## WDL1 – GDSL esterase/lipase WDL1, Oryza sativa

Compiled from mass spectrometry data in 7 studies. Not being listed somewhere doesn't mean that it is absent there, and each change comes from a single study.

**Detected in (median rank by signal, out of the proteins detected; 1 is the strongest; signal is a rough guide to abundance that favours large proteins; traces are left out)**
leaf [#2100 of 6200 (5 studies, 760 to 3800)]
leaf (Oryza sativa with Magnaporthe oryzae) [#1500 of 2300 (1 study)]
shoot (Oryza sativa with Rhizoctonia solani) [#2100 of 4300 (1 study)]
seedling [#2200 of 4200 (1 study)]
shoot [#2400 of 4300 (1 study)]
seed [#3900 of 6000 (1 study)]